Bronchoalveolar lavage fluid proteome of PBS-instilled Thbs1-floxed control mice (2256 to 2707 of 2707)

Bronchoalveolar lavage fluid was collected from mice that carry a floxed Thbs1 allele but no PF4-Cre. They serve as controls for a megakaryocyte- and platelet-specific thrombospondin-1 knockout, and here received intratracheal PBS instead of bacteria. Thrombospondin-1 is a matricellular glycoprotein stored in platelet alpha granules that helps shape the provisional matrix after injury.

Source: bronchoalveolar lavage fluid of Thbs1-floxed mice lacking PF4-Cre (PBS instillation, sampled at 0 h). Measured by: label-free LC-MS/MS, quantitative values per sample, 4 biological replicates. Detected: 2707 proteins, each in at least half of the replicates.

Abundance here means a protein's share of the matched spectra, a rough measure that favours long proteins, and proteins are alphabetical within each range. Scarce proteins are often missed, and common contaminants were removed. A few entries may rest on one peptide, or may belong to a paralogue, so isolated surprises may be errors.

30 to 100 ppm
Gene	Protein
Acad8	Isobutyryl-CoA dehydrogenase, mitochondrial
Acads	Short-chain specific acyl-CoA dehydrogenase, mitochondrial
Acy3	N-acyl-aromatic-L-amino acid amidohydrolase (carboxylate-forming)
Adam22	Disintegrin and metalloproteinase domain-containing protein 22
Ado	2-aminoethanethiol dioxygenase
Adprh	ADP-ribosylhydrolase ARH1
Agfg2	Arf-GAP domain and FG repeat-containing protein 2
Ago1	Protein argonaute-1
Agrn	Agrin
Aldh5a1	Succinate-semialdehyde dehydrogenase, mitochondrial
Alox12	Polyunsaturated fatty acid lipoxygenase ALOX12
Ap2m1	AP-2 complex subunit mu
Apip	Methylthioribulose-1-phosphate dehydratase
Apod	Apolipoprotein D
Apool	MICOS complex subunit Mic27
Arfgef1	Brefeldin A-inhibited guanine nucleotide-exchange protein 1
Arg1	Arginase-1
Arhgef2	Rho guanine nucleotide exchange factor 2
Arih1	E3 ubiquitin-protein ligase ARIH1
Arih2	E3 ubiquitin-protein ligase ARIH2
Armc1	Armadillo repeat-containing protein 1
Aspn	Asporin
Asrgl1	Isoaspartyl peptidase/L-asparaginase
Atg16l1	Autophagy-related protein 16-1
Atp5mf	ATP synthase F(0) complex subunit f, mitochondrial
Atp6ap2	Renin receptor
Atp6v1d	V-type proton ATPase subunit D
Atxn2l	Ataxin-2-like protein
Aup1	Lipid droplet-regulating VLDL assembly factor AUP1
Babam1	BRISC and BRCA1-A complex member 1
Bag5	BAG family molecular chaperone regulator 5
Baz1b	Tyrosine-protein kinase BAZ1B
Bbs2	BBSome complex member BBS2
Bid	BH3-interacting domain death agonist
Birc6	Dual E2 ubiquitin-conjugating enzyme/E3 ubiquitin-protein ligase BIRC6
Bmp3	Bone morphogenetic protein 3
Bpifb6	BPI fold-containing family B member 6
Brcc3	Lys-63-specific deubiquitinase BRCC36
Btf3l4	Transcription factor BTF3 homolog 4
Ca13	Carbonic anhydrase 13
Camk2g	Calcium/calmodulin-dependent protein kinase type II subunit gamma
Ccar2	Cell cycle and apoptosis regulator protein 2
Ccdc47	PAT complex subunit CCDC47
Ccdc60	Coiled-coil domain-containing protein 60
Cdc42bpb	Serine/threonine-protein kinase MRCK beta
Cdc42bpg	Serine/threonine-protein kinase MRCK gamma
Cfap418	Cilia- and flagella-associated protein 418
Chmp1a	Charged multivesicular body protein 1a
Chmp3	Charged multivesicular body protein 3
Ciao1	Probable cytosolic iron-sulfur protein assembly protein CIAO1
Cobll1	Cordon-bleu protein-like 1
Cog5	Conserved oligomeric Golgi complex subunit 5
Col4a1	Collagen alpha-1(IV) chain
Cope	Coatomer subunit epsilon
Cpox	Oxygen-dependent coproporphyrinogen-III oxidase, mitochondrial
Creld2	Protein disulfide isomerase Creld2
Crip1	Cysteine-rich protein 1
Crisp1	Cysteine-rich secretory protein 1
Crkl	Crk-like protein
Crlf3	Cytokine receptor-like factor 3
Ctps2	CTP synthase 2
Ctse	Cathepsin E
Cxcl16	C-X-C motif chemokine 16
Cxcl5	C-X-C motif chemokine 5
Cyb5r1	NADH-cytochrome b5 reductase 1
Cyp20a1	Cytochrome P450 20A1
Dcn	Decorin
Dnajb1	DnaJ homolog subfamily B member 1
Dock7	Dedicator of cytokinesis protein 7
Dop1b	Protein DOP1B
Dynll2	Dynein light chain 2, cytoplasmic
Edc4	Enhancer of mRNA-decapping protein 4
Efl1	Elongation factor-like GTPase 1
Eif2b1	Translation initiation factor eIF2B subunit alpha
Elob	Elongin-B
Elp1	Elongator complex protein 1
Elp2	Elongator complex protein 2
Emb	Embigin
Emilin1	EMILIN-1
Enoph1	Enolase-phosphatase E1
Enpp5	Ectonucleotide pyrophosphatase/phosphodiesterase family member 5
Epcam	Epithelial cell adhesion molecule
Epha7	Ephrin type-A receptor 7
Ergic1	Endoplasmic reticulum-Golgi intermediate compartment protein 1
Ero1a	ERO1-like protein alpha
Exoc5	Exocyst complex component 5
F5	Coagulation factor V
FAM120A	Constitutive coactivator of PPAR-gamma-like protein 1
Fnta	Protein farnesyltransferase/geranylgeranyltransferase type-1 subunit alpha
Fsd1l	FSD1-like protein
Fstl3	Follistatin-related protein 3
Galc	Galactocerebrosidase
Gatd1	Glutamine amidotransferase-like class 1 domain-containing protein 1
Golm1	Golgi membrane protein 1
Gorasp2	Golgi reassembly-stacking protein 2
Hal	Histidine ammonia-lyase
Hectd3	E3 ubiquitin-protein ligase HECTD3
Herc4	Probable E3 ubiquitin-protein ligase HERC4
Hspb8	Heat shock protein beta-8
Htt	Huntingtin
Icoslg	ICOS ligand
Ift22	Intraflagellar transport protein 22 homolog
Igfbp3	Insulin-like growth factor-binding protein 3
Igfbp7	Insulin-like growth factor-binding protein 7
Ikbkg	NF-kappa-B essential modulator
Isg15	Ubiquitin-like protein ISG15
Itpr3	Inositol 1,4,5-trisphosphate-gated calcium channel ITPR3
Ivns1abp	Influenza virus NS1A-binding protein homolog
Kazald1	Kazal-type serine protease inhibitor domain-containing protein 1
Kcns1	Delayed-rectifier potassium channel regulatory subunit KCNS1
Kdelr2	ER lumen protein-retaining receptor 2
Kif13a	Kinesin-like protein KIF13A
Kpna2	Importin subunit alpha-1
Ktn1	Kinectin
L1cam	Neural cell adhesion molecule L1
Lbr	Delta(14)-sterol reductase LBR
Lrpprc	Leucine-rich PPR motif-containing protein, mitochondrial
Lsm14a	Protein LSM14 homolog A
Lsr	Lipolysis-stimulated lipoprotein receptor
Ltbp4	Latent-transforming growth factor beta-binding protein 4
Manf	Mesencephalic astrocyte-derived neurotrophic factor
Mark2	Serine/threonine-protein kinase MARK2
Mark3	MAP/microtubule affinity-regulating kinase 3
Matr3	Matrin-3
Mblac1	Metallo-beta-lactamase domain-containing protein 1
Mcm5	DNA replication licensing factor MCM5
Mgat5	Alpha-1,6-mannosylglycoprotein 6-beta-N-acetylglucosaminyltransferase A
Mlf2	Myeloid leukemia factor 2
Mmp19	Matrix metalloproteinase-19
Mmp2	72 kDa type IV collagenase
Mob2	MOB kinase activator 2
Mpc1	Mitochondrial pyruvate carrier 1
Mpdu1	Mannose-P-dolichol utilization defect 1 protein
Mphosph10	U3 small nucleolar ribonucleoprotein protein MPP10
Mpp7	MAGUK p55 subfamily member 7
Msrb3	Methionine-R-sulfoxide reductase B3, mitochondrial
Mtpn	Myotrophin
Muc19	Mucin-19
Naa10	N-alpha-acetyltransferase 10
Nadk2	NAD kinase 2, mitochondrial
Nasp	Nuclear autoantigenic sperm protein
Ncoa5	Nuclear receptor coactivator 5
Ncstn	Nicastrin
Ndrg2	Protein NDRG2
Ndufa10	NADH dehydrogenase [ubiquinone] 1 alpha subcomplex subunit 10, mitochondrial
Ndufs3	NADH dehydrogenase [ubiquinone] iron-sulfur protein 3, mitochondrial
Ndufs4	NADH dehydrogenase [ubiquinone] iron-sulfur protein 4, mitochondrial
Ngly1	Peptide-N(4)-(N-acetyl-beta-glucosaminyl)asparagine amidase
Nlrx1	NLR family member X1
Nmi	N-myc-interactor
Npc1	NPC intracellular cholesterol transporter 1
Nt5c3a	Cytosolic 5'-nucleotidase 3A
Nudcd3	NudC domain-containing protein 3
Nutf2	Nuclear transport factor 2
Nvl	Nuclear valosin-containing protein-like
Ogt	UDP-N-acetylglucosamine--peptide N-acetylglucosaminyltransferase 110 kDa subunit
Otud7b	OTU domain-containing protein 7B
Oxct1	Succinyl-CoA:3-ketoacid coenzyme A transferase 1, mitochondrial
P01724	Ig lambda-1 chain V regions MOPC 104E/RPC20/J558/S104
P04945	Ig kappa chain V-VI region NQ2-6.1
Pafah2	Platelet-activating factor acetylhydrolase 2, cytoplasmic
Papss2	Bifunctional 3'-phosphoadenosine 5'-phosphosulfate synthase 2
Parp1	Poly [ADP-ribose] polymerase 1
Parva	Alpha-parvin
Pawr	PRKC apoptosis WT1 regulator protein
Pbdc1	Protein PBDC1
Pdcd5	Programmed cell death protein 5
Pecam1	Platelet endothelial cell adhesion molecule
Pef1	Peflin
Pgghg	Protein-glucosylgalactosylhydroxylysine glucosidase
Pi4ka	Phosphatidylinositol 4-kinase alpha
Pip4k2c	Phosphatidylinositol 5-phosphate 4-kinase type-2 gamma
Pirb	Paired immunoglobulin-like receptor B
Plaat3	Phospholipase A and acyltransferase 3
Plek	Pleckstrin
Polr2h	DNA-directed RNA polymerases I, II, and III subunit RPABC3
Ppif	Peptidyl-prolyl cis-trans isomerase F, mitochondrial
Ppm1h	Protein phosphatase 1H
Ppt1	Palmitoyl-protein thioesterase 1
Prom1	Prominin-1
Prpf19	Pre-mRNA-processing factor 19
Prpf8	Pre-mRNA-processing-splicing factor 8
Psmb9	Proteasome subunit beta type-9
Psph	Phosphoserine phosphatase
Qpct	Glutaminyl-peptide cyclotransferase
Qtrt2	Queuine tRNA-ribosyltransferase accessory subunit 2
Rab22a	Ras-related protein Rab-22A
Rabgap1	Rab GTPase-activating protein 1
Rabl2	Rab-like protein 2A
Ranbp2	E3 SUMO-protein ligase RanBP2
Rbbp4	Histone-binding protein RBBP4
Rbm25	RNA-binding protein 25
Rbm26	RNA-binding protein 26
Rdh11	Retinol dehydrogenase 11
Rnf31	E3 ubiquitin-protein ligase RNF31
Rpl21	Large ribosomal subunit protein eL21
Rpl22l1	Ribosomal protein eL22-like 1
Rpl36	Large ribosomal subunit protein eL36
Rpl37a	Large ribosomal subunit protein eL43
Rps24	Small ribosomal subunit protein eS24
Rps27l	Small ribosomal subunit protein eS27-like
Rraga	Ras-related GTP-binding protein A
Rras	Ras-related protein R-Ras
Rrm1	Ribonucleoside-diphosphate reductase large subunit
Rufy1	RUN and FYVE domain-containing protein 1
Rufy3	Protein RUFY3
S100a4	Protein S100-A4
Samm50	Sorting and assembly machinery component 50 homolog
Saxo2	Stabilizer of axonemal microtubules 2
Sec24a	Protein transport protein Sec24A
Sema4a	Semaphorin-4A
Serpine2	Glia-derived nexin
Sfxn3	Sideroflexin-3
Sgsm3	Small G protein signaling modulator 3
Sh3bgrl	Adapter Sh3bgrl
Sh3bp1	SH3 domain-binding protein 1
Sh3gl1	Endophilin-A2
Sh3glb2	Endophilin-B2
Shpk	Sedoheptulokinase
Slc25a1	Tricarboxylate transport protein, mitochondrial
Smc3	Structural maintenance of chromosomes protein 3
Smpd2	Sphingomyelin phosphodiesterase 2
Snx18	Sorting nexin-18
sp.KRHB1.HUMAN.	
sp.SPG1.STRSG	
Ssbp1	Single-stranded DNA-binding protein, mitochondrial
Stk3	Serine/threonine-protein kinase 3
Stk38l	Serine/threonine-protein kinase 38-like
Strn4	Striatin-4
Stub1	E3 ubiquitin-protein ligase CHIP
Synrg	Synergin gamma
Szrd1	SUZ RNA-binding domain-containing
Taok3	Serine/threonine-protein kinase TAO3
Tapbp	Tapasin
Tax1bp3	Tax1-binding protein 3
Tbc1d23	TBC1 domain family member 23
Tbc1d8b	TBC1 domain family member 8B
Tbl3	Transducin beta-like protein 3
Thumpd3	tRNA (guanine(6)-N(2))-methyltransferase THUMP3
Tial1	Nucleolysin TIAR
Tigar	Fructose-2,6-bisphosphatase TIGAR
Tmc4	Voltage-gated chloride channel TMC4
Tmed9	Transmembrane emp24 domain-containing protein 9
Tmem109	Voltage-gated monoatomic cation channel TMEM109
Tmod3	Tropomodulin-3
Tnpo3	Transportin-3
Tomm70	Mitochondrial import receptor subunit TOM70
Top1	DNA topoisomerase 1
Trem2	Triggering receptor expressed on myeloid cells 2
Ttc1	Tetratricopeptide repeat protein 1
Ttn	Titin
U2af1	Splicing factor U2AF 35 kDa subunit
Ube2i	SUMO-conjugating enzyme UBC9
Ubl5	Ubiquitin-like protein 5
Ufl1	E3 UFM1-protein ligase 1
Unc13d	Protein unc-13 homolog D
Vbp1	Prefoldin subunit 3
Vcam1	Vascular cell adhesion protein 1
Vps33b	Vacuolar protein sorting-associated protein 33B
Vps51	Vacuolar protein sorting-associated protein 51 homolog
Wdr35	WD repeat-containing protein 35
Wipi2	WD repeat domain phosphoinositide-interacting protein 2
Zfand6	AN1-type zinc finger protein 6
Zpr1	Zinc finger protein ZPR1

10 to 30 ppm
Gene	Name
Abcb7	Iron-sulfur clusters transporter ABCB7, mitochondrial
Acot13	Acyl-coenzyme A thioesterase 13
Acot9	Acyl-coenzyme A thioesterase 9, mitochondrial
Actr10	Actin-related protein 10
Add3	Gamma-adducin
Afg3l2	Mitochondrial inner membrane m-AAA protease component AFG3L2
Ankmy2	Ankyrin repeat and MYND domain-containing protein 2
Ankrd13a	Ankyrin repeat domain-containing protein 13A
Ano6	Anoctamin-6
Apobr	Apolipoprotein B receptor
Arhgef7	Rho guanine nucleotide exchange factor 7
Asah2	Neutral ceramidase
Atp7b	Copper-transporting ATPase 2
Axl	Tyrosine-protein kinase receptor UFO
Bcan	Brevican core protein
Bccip	BRCA2 and CDKN1A-interacting protein
Bphl	Serine hydrolase BPHL
C2cd2l	Phospholipid transfer protein C2CD2L
Cc2d1b	Coiled-coil and C2 domain-containing protein 1B
Ccdc40	Coiled-coil domain-containing protein 40
Cd48	CD48 antigen
Cdipt	CDP-diacylglycerol--inositol 3-phosphatidyltransferase
Cds2	Phosphatidate cytidylyltransferase 2
Ceacam1	Cell adhesion molecule CEACAM1
Cers2	Ceramide synthase 2
Cfap126	Protein Flattop
Cfap57	Cilia- and flagella-associated protein 57
Cluap1	Clusterin-associated protein 1
Cnot1	CCR4-NOT transcription complex subunit 1
Col1a2	Collagen alpha-2(I) chain
Col3a1	Collagen alpha-1(III) chain
Cops7a	COP9 signalosome complex subunit 7a
Cybc1	Cytochrome b-245 chaperone 1
Ddx18	ATP-dependent RNA helicase DDX18
Dennd10	DENN domain-containing protein 10
Dis3	Exosome complex exonuclease RRP44
Dnah17	Dynein axonemal heavy chain 17
Dnah3	Dynein axonemal heavy chain 3
Dnai1	Dynein axonemal intermediate chain 1
Dnai2	Dynein axonemal intermediate chain 2
Dusp19	Dual specificity protein phosphatase 19
Dynlt1	Dynein light chain Tctex-type 1
Eci2	Enoyl-CoA delta isomerase 2
Egflam	Pikachurin
Eif2b4	Translation initiation factor eIF2B subunit delta
Eipr1	EARP and GARP complex-interacting protein 1
Emc7	Endoplasmic reticulum membrane protein complex subunit 7
Ensa	Alpha-endosulfine
Ephb2	Ephrin type-B receptor 2
Ermp1	Endoplasmic reticulum metallopeptidase 1
Exoc7	Exocyst complex component 7
Faah	Fatty-acid amide hydrolase 1
Fam107b	Protein FAM107B
Fam114a1	Protein Noxp20
Fam221a	Protein FAM221A
Fbp2	Fructose-1,6-bisphosphatase isozyme 2
Fcho2	F-BAR domain only protein 2
Fhip2a	FHF complex subunit HOOK interacting protein 2A
Fhod1	FH1/FH2 domain-containing protein 1
Gabarapl2	Gamma-aminobutyric acid receptor-associated protein-like 2
Git1	ARF GTPase-activating protein GIT1
Gltp	Glycolipid transfer protein
Gnpda2	Glucosamine-6-phosphate deaminase 2
Gnptg	N-acetylglucosamine-1-phosphotransferase subunit gamma
Gopc	Golgi-associated PDZ and coiled-coil motif-containing protein
Grb7	Growth factor receptor-bound protein 7
Gtpbp4	GTP-binding protein 4
Heatr5b	HEAT repeat-containing protein 5B
Heg1	Protein HEG homolog 1
Hexa	Beta-hexosaminidase subunit alpha
Hid1	Protein HID1
Htatip2	Protein HTATIP2
Ift122	Intraflagellar transport protein 122 homolog
Ift25	Intraflagellar transport protein 25 homolog
Inpp5f	Phosphatidylinositide phosphatase SAC2
Ipo11	Importin-11
Irak4	Interleukin-1 receptor-associated kinase 4
Isg20l2	Interferon-stimulated 20 kDa exonuclease-like 2
Itgam	Integrin alpha-M
Iyd	Iodotyrosine deiodinase 1
Kif3b	Kinesin-like protein KIF3B
Lin7c	Protein lin-7 homolog C
Lman2l	VIP36-like protein
Lmf1	Lipase maturation factor 1
Lnpep	Leucyl-cystinyl aminopeptidase
Lrrc58	Leucine-rich repeat-containing protein 58
Lypla1	Acyl-protein thioesterase 1
Lyve1	Lymphatic vessel endothelial hyaluronic acid receptor 1
Lzic	Protein LZIC
Map2	Microtubule-associated protein 2
Map2k4	Dual specificity mitogen-activated protein kinase kinase 4
Map6	Microtubule-associated protein 6
Mecr	Enoyl-[acyl-carrier-protein] reductase, mitochondrial
Metap2	Methionine aminopeptidase 2
Mfap4	Microfibril-associated glycoprotein 4
Mindy2	Ubiquitin carboxyl-terminal hydrolase MINDY-2
Mocos	Molybdenum cofactor sulfurase
Mospd2	Motile sperm domain-containing protein 2
Mpc2	Mitochondrial pyruvate carrier 2
Mtmr12	Myotubularin-related protein 12
Mtmr2	Phosphatidylinositol-3,5-bisphosphate 3-phosphatase MTMR2
Mvk	Mevalonate kinase
Ndufa7	NADH dehydrogenase [ubiquinone] 1 alpha subcomplex subunit 7
Ndufb10	NADH dehydrogenase [ubiquinone] 1 beta subcomplex subunit 10
Nek9	Serine/threonine-protein kinase Nek9
Nfkb2	Nuclear factor NF-kappa-B p100 subunit
Nme9	Thioredoxin domain-containing protein 6
Nucb2	Nucleobindin-2
Nudcd2	NudC domain-containing protein 2
Nudt14	Uridine diphosphate glucose pyrophosphatase NUDT14
Nudt4	Diphosphoinositol polyphosphate phosphohydrolase 2
Oard1	ADP-ribose glycohydrolase OARD1
Opa1	Dynamin-like GTPase OPA1, mitochondrial
Oscp1	Protein OSCP1
Pank2	Pantothenate kinase 2, mitochondrial
Pdpk1	3-phosphoinositide-dependent protein kinase 1
Pdpn	Podoplanin
Pfdn5	Prefoldin subunit 5
Pfdn6	Prefoldin subunit 6
Phactr4	Phosphatase and actin regulator 4
Pi16	Peptidase inhibitor 16
Pik3ca	Phosphatidylinositol 4,5-bisphosphate 3-kinase catalytic subunit alpha isoform
Plbd2	Putative phospholipase B-like 2
Plod3	Multifunctional procollagen lysine hydroxylase and glycosyltransferase LH3
Plxnb1	Plexin-B1
Ppp3r1	Calcineurin subunit B type 1
Prelp	Prolargin
Ptgs1	Prostaglandin G/H synthase 1
Ptpn13	Tyrosine-protein phosphatase non-receptor type 13
Ptrh2	Peptidyl-tRNA hydrolase 2, mitochondrial
Puf60	Poly(U)-binding-splicing factor PUF60
Pycr2	Pyrroline-5-carboxylate reductase 2
Q91Z58	Uncharacterized protein C6orf132 homolog
Rabep2	Rab GTPase-binding effector protein 2
Ralb	Ras-related protein Ral-B
Rbck1	RanBP-type and C3HC4-type zinc finger-containing protein 1
Rilpl1	RILP-like protein 1
S100a8	Protein S100-A8
Sap18	Histone deacetylase complex subunit SAP18
Seh1l	Nucleoporin SEH1
Selenoo	Protein adenylyltransferase SelO, mitochondrial
Sema3f	Semaphorin-3F
Serpinb5	Serpin B5
Serpinb8	Serpin B8
Setd7	Histone-lysine N-methyltransferase SETD7
Sh2d4a	SH2 domain-containing protein 4A
Sh3bgrl2	SH3 domain-binding glutamic acid-rich-like protein 2
Sh3glb1	Endophilin-B1
Shmt2	Serine hydroxymethyltransferase, mitochondrial
Slc16a1	Monocarboxylate transporter 1
Slc27a4	Long-chain fatty acid transport protein 4
Slc44a4	Choline transporter-like protein 4
Slc67a1	Solute carrier family 22 member 18
Smad2	Mothers against decapentaplegic homolog 2
Snx4	Sorting nexin-4
sp.OVAL.CHICK.	
Spata18	Mitochondria-eating protein
Srrm1	Serine/arginine repetitive matrix protein 1
Stk10	Serine/threonine-protein kinase 10
Stxbp3	Syntaxin-binding protein 3
Syne1	Nesprin-1
Syne2	Nesprin-2
Sypl1	Synaptophysin-like protein 1
Tbc1d2	TBC1 domain family member 2A
Tnfrsf21	Tumor necrosis factor receptor superfamily member 21
Tor1aip1	Torsin-1A-interacting protein 1
Tram1	Translocating chain-associated membrane protein 1
Trappc6b	Trafficking protein particle complex subunit 6B
Trir	Telomerase RNA component interacting RNase
Tsfm	Elongation factor Ts, mitochondrial
Ttc39b	Tetratricopeptide repeat protein 39B
Ttc9	Tetratricopeptide repeat protein 9A
Uba5	Ubiquitin-like modifier-activating enzyme 5
Ube2h	Ubiquitin-conjugating enzyme E2 H
Ube3a	Ubiquitin-protein ligase E3A
Ubr2	E3 ubiquitin-protein ligase UBR2
Ubtf	Nucleolar transcription factor 1
Ubxn10	UBX domain-containing protein 10
Uchl1	Ubiquitin carboxyl-terminal hydrolase isozyme L1
Ufm1	Ubiquitin-fold modifier 1
Uqcrb	Cytochrome b-c1 complex subunit 7
Uqcrfs1	Cytochrome b-c1 complex subunit Rieske, mitochondrial
Uqcrq	Cytochrome b-c1 complex subunit 8
Utp15	U3 small nucleolar RNA-associated protein 15 homolog
Vps11	Vacuolar protein sorting-associated protein 11 homolog
Wdr43	WD repeat-containing protein 43
Wdr54	WD repeat-containing protein 54
Zc3hav1	Zinc finger CCCH-type antiviral protein 1